Schizosaccharomyces pombe nop14 Probable nucleolar complex protein 14

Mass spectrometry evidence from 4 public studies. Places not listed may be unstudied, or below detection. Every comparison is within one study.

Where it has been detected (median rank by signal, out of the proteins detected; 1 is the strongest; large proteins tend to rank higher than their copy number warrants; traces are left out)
* cultured cells [no. 1600 of 2400 (3 studies, 1400 to 1600)]

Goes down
* phosphate-free medium for 4 h vs before starvation [Schizosaccharomyces pombe whole-cell lysates]: 1.3×
* phosphate-free medium for 8 h vs before starvation [Schizosaccharomyces pombe whole-cell lysates]: 1.6×
* phosphate-free medium for 12 h vs before starvation [Schizosaccharomyces pombe whole-cell lysates]: 1.6×
* phosphate-free medium for 24 h vs before starvation [Schizosaccharomyces pombe whole-cell lysates]: 1.4×